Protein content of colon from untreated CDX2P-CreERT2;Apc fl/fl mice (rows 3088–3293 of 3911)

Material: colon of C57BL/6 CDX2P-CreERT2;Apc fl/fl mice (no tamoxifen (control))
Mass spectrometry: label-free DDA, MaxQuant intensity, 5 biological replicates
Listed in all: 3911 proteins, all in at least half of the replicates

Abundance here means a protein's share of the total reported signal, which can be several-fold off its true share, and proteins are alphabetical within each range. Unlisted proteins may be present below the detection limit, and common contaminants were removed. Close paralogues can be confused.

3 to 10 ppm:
Abcb6, ATP-binding cassette sub-family B member 6
Abcf3, ATP-binding cassette sub-family F member 3
Abcg2, Broad substrate specificity ATP-binding cassette transporter ABCG2
Acp2, Lysosomal acid phosphatase
Agpat1, 1-acyl-sn-glycerol-3-phosphate acyltransferase alpha
Akap1, A-kinase anchor protein 1, mitochondrial
Akt1s1, Proline-rich AKT1 substrate 1
Anapc4, Anaphase-promoting complex subunit 4
Apaf1, Apoptotic protease-activating factor 1
Appl2, DCC-interacting protein 13-beta
Arhgap5, Rho GTPase-activating protein 5
Arhgef10l, Rho guanine nucleotide exchange factor 10-like protein
Arhgef2, Rho guanine nucleotide exchange factor 2
Arhgef7, Rho guanine nucleotide exchange factor 7
Arid1b, AT-rich interactive domain-containing protein 1B
Arl2, ADP-ribosylation factor-like protein 2
Arl8a, ADP-ribosylation factor-like protein 8A
Atf1/Creb1, Cyclic AMP-dependent transcription factor ATF-1
Atg7, Ubiquitin-like modifier-activating enzyme ATG7
Atp6v1d, V-type proton ATPase subunit D
Bag5, BAG family molecular chaperone regulator 5
Basp1, Brain acid soluble protein 1
Bckdhb, 2-oxoisovalerate dehydrogenase subunit beta, mitochondrial
Bin2, Bridging integrator 2
Bop1, Ribosome biogenesis protein BOP1
Bspry, B box and SPRY domain-containing protein
Ca13, Carbonic anhydrase 13
Ca8, Carbonic anhydrase-related protein
Cand2, Cullin-associated NEDD8-dissociated protein 2
Cd14, Monocyte differentiation antigen CD14
Cda, Cytidine deaminase
Cdc16, Cell division cycle protein 16 homolog
Cdk11b, Cyclin-dependent kinase 11B
Cdkn2aip, CDKN2A-interacting protein
Cert1, Ceramide transfer protein
Chil3, Chitinase-like protein 3
Chmp5, Charged multivesicular body protein 5
Cnot9, CCR4-NOT transcription complex subunit 9
Cpsf1, Cleavage and polyadenylation specificity factor subunit 1
Cpsf7, Cleavage and polyadenylation specificity factor subunit 7
Crot, Peroxisomal carnitine O-octanoyltransferase
Csnk1g2/Csnk1g3/Csnk1g1, Casein kinase I isoform gamma-2
Cwc22, Pre-mRNA-splicing factor CWC22 homolog
Cwh43, PGAP2-interacting protein
Cyp20a1, Cytochrome P450 20A1
Dcakd, Dephospho-CoA kinase domain-containing protein
Dctn5, Dynactin subunit 5
Ddx56, Probable ATP-dependent RNA helicase DDX56
Dhcr24, Delta(24)-sterol reductase
Dhx36, ATP-dependent DNA/RNA helicase DHX36
Dpp9, Dipeptidyl peptidase 9
Echdc1, Ethylmalonyl-CoA decarboxylase
Eif4g3, Eukaryotic translation initiation factor 4 gamma 3
Elovl7, Very long chain fatty acid elongase 7
Emc3, ER membrane protein complex subunit 3
Enah, Protein enabled homolog
Epb41l4b, Band 4.1-like protein 4B
Ephx2, Bifunctional epoxide hydrolase 2
Erlec1, Endoplasmic reticulum lectin 1
Exoc5, Exocyst complex component 5
Exosc10, Exosome complex component 10
Exosc2, Exosome complex component RRP4
Exosc4, Exosome complex component RRP41
Fa2h, Fatty acid 2-hydroxylase
Fbn1, Fibrillin-1
Fkbp15, FK506-binding protein 15
G6pc3, Glucose-6-phosphatase 3
Gabpa, GA-binding protein alpha chain
Galnt1, Polypeptide N-acetylgalactosaminyltransferase 1
Galnt6, Polypeptide N-acetylgalactosaminyltransferase 6
Gca, Grancalcin
Get4, Golgi to ER traffic protein 4 homolog
Gna14, Guanine nucleotide-binding protein subunit alpha-14
Gns, N-acetylglucosamine-6-sulfatase
Golt1b, Vesicle transport protein GOT1B
Gopc, Golgi-associated PDZ and coiled-coil motif-containing protein
Gosr2, Golgi SNAP receptor complex member 2
H2-T23, H-2 class I histocompatibility antigen, D-37 alpha chain
Hacd2, Very-long-chain (3R)-3-hydroxyacyl-CoA dehydratase 2
Hccs, Holocytochrome c-type synthase
Heatr5b, HEAT repeat-containing protein 5B
Hrg, Histidine-rich glycoprotein
Hspa13, Heat shock 70 kDa protein 13
Htt, Huntingtin
Hypk, Huntingtin-interacting protein K
Ik, Protein Red
Ilkap, Integrin-linked kinase-associated serine/threonine phosphatase 2C
Inpp5j, Phosphatidylinositol 4,5-bisphosphate 5-phosphatase A
Ipo4, Importin-4
Itih4, Inter alpha-trypsin inhibitor, heavy chain 4
Itpr1, Inositol 1,4,5-trisphosphate-gated calcium channel ITPR1
Kcnab2, Voltage-gated potassium channel subunit beta-2
Kif27, Kinesin-like protein KIF27
Kif2a, Kinesin-like protein KIF2A
Lamtor4, Ragulator complex protein LAMTOR4
Lpcat2, Lysophosphatidylcholine acyltransferase 2
Lsm12, Protein LSM12
Ltf, Lactotransferrin
Lyz2, Lysozyme C-2
Man2c1, Alpha-mannosidase 2C1
Manba, Beta-mannosidase
Map1b, Microtubule-associated protein 1B
Mapkapk2, MAP kinase-activated protein kinase 2
Mff, Mitochondrial fission factor
Mlkl, Mixed lineage kinase domain-like protein
Mon2, Protein MON2 homolog
Mrpl9, Large ribosomal subunit protein bL9m
Mrps23, Small ribosomal subunit protein mS23
Mrps28, Small ribosomal subunit protein bS1m
Msh6, DNA mismatch repair protein Msh6
Msi2, RNA-binding protein Musashi homolog 2
Mtch1, Mitochondrial carrier homolog 1
Mtfr1l, Mitochondrial fission regulator 1-like
Myef2, Myelin expression factor 2
Myh10, Myosin-10
Myo5a, Unconventional myosin-Va
Ncf2, Neutrophil cytosol factor 2
Nelfb, Negative elongation factor B
Nemf, Ribosome quality control complex subunit NEMF
Nes, Nestin
Noxa1, NADPH oxidase activator 1
Nup107, Nuclear pore complex protein Nup107
Oas3, 2'-5'-oligoadenylate synthase 3
Oasl2, 2'-5'-oligoadenylate synthase-like protein 2
Opa3, Optic atrophy 3 protein homolog
Osbpl9, Oxysterol-binding protein-related protein 9
P01747, Ig heavy chain V region 36-65
Paip1, Polyadenylate-binding protein-interacting protein 1
Pde3a, cGMP-inhibited 3',5'-cyclic phosphodiesterase 3A
Pea15, Astrocytic phosphoprotein PEA-15
Pelo, Protein pelota homolog
Pfdn1, Prefoldin subunit 1
Pigk, GPI-anchor transamidase
Pin4, Peptidyl-prolyl cis-trans isomerase NIMA-interacting 4
Pkn1, Serine/threonine-protein kinase N1
Plbd2, Putative phospholipase B-like 2
Plvap, Plasmalemma vesicle-associated protein
Pno1, RNA-binding protein PNO1
Polr2e, DNA-directed RNA polymerases I, II, and III subunit RPABC1
Polr2l, DNA-directed RNA polymerases I, II, and III subunit RPABC5
Ppat, Amidophosphoribosyltransferase
Ppp1r9b, Neurabin-2
Prxl2a, Peroxiredoxin-like 2A
Ptprk, Receptor-type tyrosine-protein phosphatase kappa
Pts, 6-pyruvoyl tetrahydrobiopterin synthase
Pus1, Pseudouridylate synthase 1 homolog
Pycr1, Pyrroline-5-carboxylate reductase 1, mitochondrial
Rab3a, Ras-related protein Rab-3A
Rab43, Ras-related protein Rab-43
Rab8b, Ras-related protein Rab-8B
Rap2b, Ras-related protein Rap-2b
Rbbp6, E3 ubiquitin-protein ligase RBBP6
Rbm10, RNA-binding protein 10
Rbp1, Retinol-binding protein 1
Rcn1, Reticulocalbin-1
Rela, Transcription factor p65
Rfc4, Replication factor C subunit 4
Rhot2, Mitochondrial Rho GTPase 2
Rnf2, E3 ubiquitin-protein ligase RING2
Rptn, Repetin
Rtn2, Reticulon-2
Rtn4ip1, NAD(P)H oxidoreductase RTN4IP1, mitochondrial
Rusf1, RUS family member 1
S100a14, Protein S100-A14
Scyl1, N-terminal kinase-like protein
Sel1l3, Protein sel-1 homolog 3
Selenom, Selenoprotein M
Setd7, Histone-lysine N-methyltransferase SETD7
Setdb1, Histone-lysine N-methyltransferase SETDB1
Shc1/Shc3/Shc2, SHC-transforming protein 1
Siae, Sialate O-acetylesterase
Sirt5, NAD-dependent protein deacylase sirtuin-5, mitochondrial
Slc1a5, Neutral amino acid transporter B(0)
Slc35d1, Nucleotide sugar transporter SLC35D1
Slc35f6, Solute carrier family 35 member F6
Slc37a2, Glucose-6-phosphate exchanger SLC37A2
Slc39a11, Zinc transporter ZIP11
Slc39a4, Zinc transporter ZIP4
Slc8a1, Sodium/calcium exchanger 1
Smarcb1, SWI/SNF-related matrix-associated actin-dependent regulator of chromatin subfamily B member 1
Smdt1, Essential MCU regulator, mitochondrial
Smpd3, Sphingomyelin phosphodiesterase 3
Snap29, Synaptosomal-associated protein 29
Sod3, Extracellular superoxide dismutase [Cu-Zn]
Spryd7, SPRY domain-containing protein 7
Stk38l, Serine/threonine-protein kinase 38-like
Stub1, E3 ubiquitin-protein ligase CHIP
Syn2, Synapsin-2
Tapbpl, Tapasin-related protein
Tars2, Threonine--tRNA ligase, mitochondrial
Tax1bp1, Tax1-binding protein 1 homolog
Thumpd3, tRNA (guanine(6)-N(2))-methyltransferase THUMP3
Timm17a, Mitochondrial import inner membrane translocase subunit Tim17-A
Tnfaip8l2, Tumor necrosis factor alpha-induced protein 8-like protein 2
Trim56, E3 ubiquitin-protein ligase TRIM56
Trmt61a, tRNA (adenine(58)-N(1))-methyltransferase catalytic subunit TRMT61A
Tubgcp2, Gamma-tubulin complex component 2
Tyms, Thymidylate synthase
Ubap2, Ubiquitin-associated protein 2
Ubl4a, Ubiquitin-like protein 4A
Ufd1, Ubiquitin recognition factor in ER-associated degradation protein 1
Vamp7, Vesicle-associated membrane protein 7
Vps52, Vacuolar protein sorting-associated protein 52 homolog
Wapl, Wings apart-like protein homolog
Znf22, Zinc finger protein 22
Zng1, Zinc-regulated GTPase metalloprotein activator 1